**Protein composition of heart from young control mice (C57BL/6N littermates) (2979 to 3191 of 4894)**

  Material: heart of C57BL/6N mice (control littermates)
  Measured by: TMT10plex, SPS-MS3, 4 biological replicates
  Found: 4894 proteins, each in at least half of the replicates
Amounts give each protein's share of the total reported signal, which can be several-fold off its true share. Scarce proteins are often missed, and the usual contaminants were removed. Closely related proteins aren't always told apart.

Acot1 (Acyl-coenzyme A thioesterase 1): 21 ppm; Ptbp2 (Polypyrimidine tract-binding protein 2): 21 ppm; Lman2 (Vesicular integral-membrane protein VIP36): 21 ppm; Tefm (Transcription elongation factor, mitochondrial): 21 ppm; Commd2 (COMM domain-containing protein 2): 21 ppm; Oxa1l (Mitochondrial inner membrane protein OXA1L): 21 ppm; Fars2 (Phenylalanine--tRNA ligase, mitochondrial): 21 ppm; Dmtn (Dematin): 21 ppm; Rap1gap2 (Rap1 GTPase-activating protein 2): 21 ppm; Dut (Deoxyuridine 5'-triphosphate nucleotidohydrolase): 21 ppm; H2-K1 (H-2 class I histocompatibility antigen, K-B alpha chain): 21 ppm; Cyfip1 (Cytoplasmic FMR1-interacting protein 1): 21 ppm; Mafg (Transcription factor MafG): 21 ppm; Nhsl2 (NHS-like protein 2): 21 ppm; Gabpa (GA-binding protein alpha chain): 21 ppm; S100a4 (Protein S100-A4): 21 ppm; Tma7 (Translation machinery-associated protein 7): 21 ppm; Diaph2 (Protein diaphanous homolog 2): 21 ppm; Eef2k (Eukaryotic elongation factor 2 kinase): 21 ppm; Slc25a46 (Mitochondrial outer membrane protein SLC25A46): 21 ppm; Dnajc24 (DnaJ homolog subfamily C member 24): 21 ppm; Chd2 (Chromodomain-helicase-DNA-binding protein 2): 21 ppm; Ighm (Immunoglobulin heavy constant mu): 21 ppm; Lamtor2 (Ragulator complex protein LAMTOR2): 21 ppm; Ap2s1 (AP-2 complex subunit sigma): 21 ppm; Lmf1 (Lipase maturation factor 1): 21 ppm; Cisd2 (CDGSH iron-sulfur domain-containing protein 2): 21 ppm; Rfc4 (Replication factor C subunit 4): 21 ppm.
Gpkow (G-patch domain and KOW motifs-containing protein): 21 ppm; Ubp1 (Upstream-binding protein 1): 21 ppm; Plekhm2 (Pleckstrin homology domain-containing family M member 2): 21 ppm; Vezf1 (Vascular endothelial zinc finger 1): 21 ppm; Rreb1 (Ras-responsive element-binding protein 1): 21 ppm; Ikbkg (NF-kappa-B essential modulator): 21 ppm; Hmgn1 (Non-histone chromosomal protein HMG-14): 21 ppm; Emc10 (ER membrane protein complex subunit 10): 21 ppm; Stk4 (Serine/threonine-protein kinase 4): 21 ppm; Mtrf1l (Peptide chain release factor 1-like, mitochondrial): 20 ppm; Gas7 (Growth arrest-specific protein 7): 20 ppm; Snrk (SNF-related serine/threonine-protein kinase): 20 ppm; Natd1 (Protein NATD1): 20 ppm; Efnb3 (Ephrin-B3): 20 ppm; Hmcn1 (Hemicentin-1): 20 ppm; Ndrg4 (Protein NDRG4): 20 ppm; Fbxo22 (F-box only protein 22): 20 ppm; Pde3a (cGMP-inhibited 3',5'-cyclic phosphodiesterase 3A): 20 ppm; Otud6b (Deubiquitinase OTUD6B): 20 ppm; Ccdc102a (Coiled-coil domain-containing protein 102A): 20 ppm; Mcm6 (DNA replication licensing factor MCM6): 20 ppm; Nf2 (Merlin): 20 ppm; Mcm5 (DNA replication licensing factor MCM5): 20 ppm; Snrnp27 (U4/U6.U5 small nuclear ribonucleoprotein 27 kDa protein): 20 ppm; Dnph1 (5-hydroxymethyl-dUMP N-hydrolase): 20 ppm; Aspm (Abnormal spindle-like microcephaly-associated protein homolog): 20 ppm; Ciao3 (Cytosolic iron-sulfur assembly component 3): 20 ppm; Synrg (Synergin gamma): 20 ppm.
Mtmr12 (Myotubularin-related protein 12): 20 ppm; Med4 (Mediator of RNA polymerase II transcription subunit 4): 20 ppm; Rnf207 (RING finger protein 207): 20 ppm; Septin6 (Septin-6): 20 ppm; Trabd (TraB domain-containing protein): 20 ppm; Arpc1a (Actin-related protein 2/3 complex subunit 1A): 20 ppm; Marf1 (Meiosis regulator and mRNA stability factor 1): 20 ppm; Fn3k (Fructosamine-3-kinase): 20 ppm; Tom1l1 (TOM1-like protein 1): 20 ppm; Mef2d (Myocyte enhancer factor 2D): 20 ppm; Zbtb7a (Zinc finger and BTB domain-containing protein 7A): 20 ppm; Aplp2 (Amyloid beta precursor like protein 2): 20 ppm; Amotl1 (Angiomotin-like protein 1): 20 ppm; Dars2 (Aspartate--tRNA ligase, mitochondrial): 20 ppm; Wipf3 (WAS/WASL-interacting protein family member 3): 20 ppm; Upf3b (UPF3 regulator of nonsense transcripts homolog B (yeast)): 20 ppm; Map3k7 (Mitogen-activated protein kinase kinase kinase 7): 20 ppm; Nup205 (Nucleoporin 205): 20 ppm; Pphln1 (Periphilin-1): 20 ppm; Rae1 (mRNA export factor): 20 ppm; Pln (Phospholamban): 20 ppm; Elmo1 (Engulfment and cell motility protein 1): 20 ppm; Ppie (Peptidyl-prolyl cis-trans isomerase E): 20 ppm; Unk (RING finger protein unkempt homolog): 20 ppm; Kctd12b (Potassium channel tetramerisation domain containing 12b): 20 ppm; Gatc (Glutamyl-tRNA(Gln) amidotransferase subunit C, mitochondrial): 20 ppm; Cops6 (COP9 signalosome complex subunit 6): 20 ppm; Ccdc9b (Coiled-coil domain-containing protein 9B): 20 ppm.
Psmg4 (Proteasome assembly chaperone 4): 20 ppm; Med15 (Mediator of RNA polymerase II transcription subunit 15): 20 ppm; Enpp3 (Ectonucleotide pyrophosphatase/phosphodiesterase family member 3): 20 ppm; Mlf2 (Myeloid leukemia factor 2): 20 ppm; Smarcal1 (SWI/SNF-related matrix-associated actin-dependent regulator of chromatin subfamily A-like protein 1): 20 ppm; 2410004B18Rik (UPF0690 protein C1orf52 homolog): 20 ppm; Hspb3 (Heat shock protein beta-3): 20 ppm; Rrp1b (Ribosomal RNA processing protein 1 homolog B): 20 ppm; Gbp2 (Guanylate-binding protein 2): 20 ppm; Ace (Angiotensin-converting enzyme): 20 ppm; Ubr5 (E3 ubiquitin-protein ligase UBR5): 20 ppm; Prkacb (cAMP-dependent protein kinase catalytic subunit beta): 20 ppm; Trak2 (Trafficking protein, kinesin binding 2): 20 ppm; H2-D1/H2-L (H-2 class I histocompatibility antigen, D-B alpha chain): 20 ppm; Cstf3 (Cleavage stimulation factor subunit 3): 20 ppm; Nfia (Nuclear factor 1 A-type): 20 ppm; Mink1 (Misshapen-like kinase 1): 19 ppm; Srbd1 (S1 RNA-binding domain-containing protein 1): 19 ppm; Rheb (GTP-binding protein Rheb): 19 ppm; Cwf19l1 (CWF19-like protein 1): 19 ppm; Mbd3 (Methyl-CpG-binding domain protein 3): 19 ppm; Oga (Protein O-GlcNAcase): 19 ppm; Plekha2 (Pleckstrin homology domain-containing family A member 2): 19 ppm; Nab2 (NGFI-A-binding protein 2): 19 ppm; Ankmy2 (Ankyrin repeat and MYND domain-containing protein 2): 19 ppm; Ciz1 (CDKN1A interacting zinc finger protein 1): 19 ppm; Pald1 (Paladin): 19 ppm; Rab18 (Ras-related protein Rab-18): 19 ppm.
Eps8 (Epidermal growth factor receptor kinase substrate 8): 19 ppm; Rnaset2b/Rnaset2a (Ribonuclease T2-B): 19 ppm; Stag2 (Cohesin subunit SA-2): 19 ppm; Polr1g (DNA-directed RNA polymerase I subunit RPA34): 19 ppm; Atad2b (ATPase family, AAA domain containing 2B): 19 ppm; Plcb4 (Phosphoinositide phospholipase C): 19 ppm; Acp2 (Lysosomal acid phosphatase): 19 ppm; P33monox (Putative monooxygenase p33MONOX): 19 ppm; Dctpp1 (dCTP pyrophosphatase 1): 19 ppm; Rb1cc1 (RB1-inducible coiled-coil protein 1): 19 ppm; Cdk5 (Cyclin-dependent kinase 5): 19 ppm; Fn3krp (Ketosamine-3-kinase): 19 ppm; Cd200 (OX-2 membrane glycoprotein): 19 ppm; Trim33 (E3 ubiquitin-protein ligase TRIM33): 19 ppm; Stx8 (Syntaxin-8): 19 ppm; Mapk8ip3 (C-Jun-amino-terminal kinase-interacting protein 3): 19 ppm; Cnrip1 (CB1 cannabinoid receptor-interacting protein 1): 19 ppm; Loxl2 (Lysyl oxidase homolog 2): 19 ppm; Acsl6 (Long-chain-fatty-acid--CoA ligase 6): 19 ppm; Mmgt1 (ER membrane protein complex subunit 5): 19 ppm; Fer (Tyrosine-protein kinase Fer): 19 ppm; Mrps14 (Small ribosomal subunit protein uS14m): 19 ppm; Mrps17 (Small ribosomal subunit protein uS17m): 19 ppm; Rpusd4 (Pseudouridylate synthase RPUSD4, mitochondrial): 19 ppm; Evi5l (Ecotropic viral integration site 5 like): 19 ppm; Atp2b4 (Plasma membrane calcium-transporting ATPase 4): 19 ppm; Txn2 (Thioredoxin, mitochondrial): 19 ppm; Ushbp1 (Harmonin-binding protein USHBP1): 19 ppm.
Nr3c1 (Glucocorticoid receptor): 19 ppm; Erbin (Erbin): 19 ppm; Dcaf11 (DDB1- and CUL4-associated factor 11): 19 ppm; Rnf31 (E3 ubiquitin-protein ligase RNF31): 19 ppm; Rbm33 (RNA-binding protein 33): 19 ppm; Smcr8 (Guanine nucleotide exchange protein SMCR8): 19 ppm; Exoc5 (Exocyst complex component 5): 19 ppm; Eif4ebp1 (Eukaryotic translation initiation factor 4E-binding protein 1): 19 ppm; Ndufaf8 (NADH dehydrogenase [ubiquinone] 1 alpha subcomplex assembly factor 8): 19 ppm; Clptm1 (Putative lipid scramblase CLPTM1): 19 ppm; Znf771 (Zinc finger protein 771): 19 ppm; C1qb (Complement C1q subcomponent subunit B): 19 ppm; Rprd1a (Regulation of nuclear pre-mRNA domain-containing protein 1A): 19 ppm; Ccdc85c (Coiled-coil domain-containing protein 85C): 19 ppm; Kdm5a (Lysine-specific demethylase 5A): 19 ppm; Eif1ad (Probable RNA-binding protein EIF1AD): 19 ppm; Steep1 (STING ER exit protein): 18 ppm; Mcc (Mutated in colorectal cancers): 18 ppm; Lancl1 (Glutathione S-transferase LANCL1): 18 ppm; Cuedc2 (CUE domain-containing protein 2): 18 ppm; Dock1 (Dedicator of cytokinesis protein 1): 18 ppm; Vps13d (Vacuolar protein sorting 13D): 18 ppm; Mphosph10 (U3 small nucleolar ribonucleoprotein protein MPP10): 18 ppm; Ubxn7 (UBX domain-containing protein 7): 18 ppm; Rnf123 (E3 ubiquitin-protein ligase RNF123): 18 ppm; Chid1 (Chitinase domain-containing protein 1): 18 ppm; Grk2 (Beta-adrenergic receptor kinase 1): 18 ppm; Mms19 (MMS19 nucleotide excision repair protein homolog): 18 ppm.
Ppig (Peptidyl-prolyl cis-trans isomerase G): 18 ppm; Serping1 (Plasma protease C1 inhibitor): 18 ppm; Eif4enif1 (Eukaryotic translation initiation factor 4E transporter): 18 ppm; Pi4kb (Phosphatidylinositol 4-kinase beta): 18 ppm; Dcp1a (mRNA-decapping enzyme 1A): 18 ppm; Dchs1 (Protocadherin-16): 18 ppm; Exosc3 (Exosome complex component RRP40): 18 ppm; Tbc1d1 (TBC1 domain family member 1): 18 ppm; Plod3 (Multifunctional procollagen lysine hydroxylase and glycosyltransferase LH3): 18 ppm; Mrm3 (rRNA methyltransferase 3, mitochondrial): 18 ppm; Fgl2 (Fibroleukin): 18 ppm; Nudt4 (Diphosphoinositol polyphosphate phosphohydrolase 2): 18 ppm; Armc6 (Armadillo repeat-containing protein 6): 18 ppm; Ankfy1 (Rabankyrin-5): 18 ppm; Hycc1 (Hyccin PI4KA lipid kinase complex subunit 1): 18 ppm; Cstf2t (Cleavage stimulation factor subunit 2 tau variant): 18 ppm; Pcf11 (Pre-mRNA cleavage complex 2 protein Pcf11): 18 ppm; Isoc2a (Isochorismatase domain-containing protein 2A): 18 ppm; Exoc6 (Exocyst complex component 6): 18 ppm; Rps19bp1 (Active regulator of SIRT1): 18 ppm; Myo1d (Unconventional myosin-Id): 18 ppm; Scaf1 (Splicing factor, arginine/serine-rich 19): 18 ppm; Ube2z (Ubiquitin-conjugating enzyme E2 Z): 18 ppm; Mrpl35 (Large ribosomal subunit protein bL35m): 18 ppm; Atpaf2 (ATP synthase mitochondrial F1 complex assembly factor 2): 18 ppm; Gpalpp1 (GPALPP motifs-containing protein 1): 18 ppm; Cdkn2aipnl (CDKN2AIP N-terminal-like protein): 18 ppm; Pde4b (Phosphodiesterase): 18 ppm.
Scoc (Short coiled-coil protein): 18 ppm; Q9CRC3 (UPF0235 protein C15orf40 homolog): 18 ppm; Dguok (Deoxyguanosine kinase, mitochondrial): 18 ppm; Eif2b2 (Translation initiation factor eIF2B subunit beta): 18 ppm; Nav1 (Neuron navigator 1): 18 ppm; Stx6 (Syntaxin-6): 18 ppm; Aven (Cell death regulator Aven): 18 ppm; Ptpn2 (Tyrosine-protein phosphatase non-receptor type 2): 18 ppm; Nrf1 (Nrf1 protein): 18 ppm; Ahsp (Alpha-hemoglobin-stabilizing protein): 18 ppm; Abhd12 (Lysophosphatidylserine lipase ABHD12): 18 ppm; Arhgap29 (Rho GTPase-activating protein 29): 18 ppm; Plxdc2 (Plexin domain-containing protein 2): 17 ppm; Slc30a9 (Proton-coupled zinc antiporter SLC30A9, mitochondrial): 17 ppm; Q9D937 (Uncharacterized protein C11orf98 homolog): 17 ppm; Utp11 (Probable U3 small nucleolar RNA-associated protein 11): 17 ppm; Map3k5 (Mitogen-activated protein kinase kinase kinase 5): 17 ppm.